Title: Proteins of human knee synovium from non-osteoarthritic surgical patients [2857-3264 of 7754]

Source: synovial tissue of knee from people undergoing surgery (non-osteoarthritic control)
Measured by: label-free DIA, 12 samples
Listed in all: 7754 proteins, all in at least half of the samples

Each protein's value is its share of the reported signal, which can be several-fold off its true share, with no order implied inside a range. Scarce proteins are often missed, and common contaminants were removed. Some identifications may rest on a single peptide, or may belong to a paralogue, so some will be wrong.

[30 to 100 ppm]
ABI1
ACTR10
ADGRA2
ADISSP
AFG3L2
AGPAT1
AIFM2
AKAP17A
ALDH18A1
ALDH1A2
ALG5
ARAP3
ARHGAP25
ARHGAP31
ARHGAP45
ARHGEF1
ARRDC1
ATP13A1
ATP2B1
ATXN10
B4GAT1
BLOC1S1
BUD31
C1QTNF2
CA4
CAPS
CASP1
CCDC91
CD209
CD55
CDC42SE2
CHI3L2
CHSY1
CKMT2
CLPB
CLYBL
COL16A1
COPS5
CPT1A
CPVL
CRLF1
CSNK2A2
CTDSP1
CTSK
CUL2
DDX42
DMD
DNAJB2
DNAJB6
DNAJC3
DNAJC5
DOCK11
DPY19L1
DRG1
DYNLRB1
EGFR
EI24
EIF2B2
EIF2S2
EMC7
EML2
EPB41L1
ERLEC1
EVI2B
EXOC4
EXOC6B
EXOSC7
EXT2
FAM210B
FAM241A
FKBP15
FMNL3
GAS1
GNG11
GOLM1
GOLPH3
GPLD1
GPX7
GTF2I
GTPBP4
GULP1
GYPC
HAS1
HIKESHI
HMGB3
HOOK3
HSD3B7
HSPB2
HTRA2
HUWE1
IFIT5
IGLV3-10
IGLV6-57
IGSF8
ILKAP
IPO9
IQSEC1
ITPA
JUP
KATNB1
KPNA6
LBR
LCMT1
LETMD1
LIN7C
LPCAT2
LYRM1
LZTFL1
MARS1
MBOAT2
ME3
MMUT
MRI1
MRPL39
MRPS18A
MRPS28
MT-ND1
MTHFS
NAF1
NAGLU
NCKAP1L
NFXL1
NGFR
NIPSNAP3B
NT5C2
NUBP1
NXF1
PAIP1
PARVB
PHLDB1
PIP4P1
PLEKHA2
PLXNB2
PMPCA
PRKG1
PRMT5
PRPF40A
PSTPIP1
PTGDS
PTP4A1
RAB27A
RAB4B
RAE1
RBM14
RBX1
RELA
RERG
RETREG3
RGS10
RHCE
RMDN2
ROR1
RUSF1
SDR39U1
SELENOH
SELENOK
SELENOM
SGCG
SH3BGRL2
SHFL
SKIC3
SLC27A1
SLC30A9
SLC39A13
SLC3A2
SLK
SMAD2
SMAP2
SMOC2
SNRNP40
SNRPA1
SORD
SPATS2L
STAG2
STAT2
STING1
STK4
SUPT16H
TAP1
TCERG1
TFPI
THRAP3
TIMM50
TMED3
TMEM97
TMX2
TP53RK
TPP2
TPPP
TPR
TRIQK
TSTD1
TTC38
UAP1L1
UBE4A
UFD1
USP39
USP7
VAV1
VPS26C
VPS33A
VPS37A
VPS4A
VTI1B
WDFY2
XPOT
ZYX

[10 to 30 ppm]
ABCB8
ABCF1
ABCF2
ABHD12
ABHD15
ACOT7
ACVR1
ADAMTSL4
AGL
AGO1
AGPS
ALDH1A3
ANTXR1
AP1S1
APIP
ARAP1
ARHGEF2
ATP6V0A1
BAG3
BCKDHA
C3AR1
CASP3
CCAR2
CCNY
CD84
CD99L2
CERT1
CFAP20
CFHR5
CHD4
CPN1
CSF1R
CSNK1E
CSTF2
CTBP2
CTNND1
CUL4B
DDI2
DDX23
DIAPH2
DLGAP4
DNPH1
EIF2A
EIF3J
EMC2
EML4
EOGT
EPN2
EPS8
ERG28
FAF1
FAHD1
FAM162B
FRG1
FXR1
GGPS1
GIT2
GLT8D1
GOLIM4
GPAM
GPN1
GRK2
GSTT1
GSTZ1
HCFC1
HDAC1
HDHD5
HPCAL1
HRC
HSD17B8
HSPB7
IFT27
INTS2
IRF2
ITGA11
ITGB3
ITGB4
JAM2
L3HYPDH
LACTB
LACTB2
LAMA5
LGALS9
LRG1
LRRFIP2
LSM12
LSM8
MALL
MAP4K4
MBL2
MEOX2/MEOX1
MIEF1
MMP9
MPO
MPZL1
MX1
MYO6
MYOZ1
MZT2B
NADK2
NCBP1
NDUFA5
NDUFB7
NDUFB8
NELFB
NFIB
NFS1
NHERF1
NLRC3
NSDHL
NUDT9
NUP37
NUP85
OCIAD1
OGA
OSTC
PALS2
PAPSS1
PDE12
PELO
PGAM2
PGP
PIP5K1C
PITRM1
PLA2G4A
PLD1
PNPO
POLDIP2
POLR2C
PPAN
PPFIBP1
PPP4C
PRKCD
PRPF6
PSMB10
PSMG1
QTRT2
RAB22A
RAB3D
RAD21
RBM12
RBM17
RBM39
RCN2
REEP4
REEP6
RFC4
RPIA
RSL1D1
RWDD1
SCD
SDC2
SEC11C
SEL1L
SERINC1
SH3D19
SHPK
SKIC2
SLC16A7
SLC25A19
SLC25A40
SMARCA5
SMN1
SMU1
SNX17
SRSF4
SSH3
STBD1
STIM1
SYK
TACC1
TAPBPL
TCIRG1
TFRC
TGFB1I1
TIMP2
TM9SF4
TMEM214
TMEM30A
TNS2
TOP1
TOR1A
TPCN1
TSFM
TXNL4A
UBE2E3
UBE2Z
UMPS
UPF1
UPP1
USE1
VMA21
VPS25
VPS53
WARS2
WBP2
WDR5
WNK2
WTIP
YTHDF3
ZC2HC1A